Dopaminochrome

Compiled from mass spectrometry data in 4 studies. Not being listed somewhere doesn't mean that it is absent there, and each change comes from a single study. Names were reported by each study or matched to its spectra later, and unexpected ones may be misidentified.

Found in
- larva (Danio rerio) | 1 study
- fibroblasts (Homo sapiens) | 1 study
- liver (Mus musculus) | 1 study
- bone marrow-derived macrophages (Mus musculus) | 1 study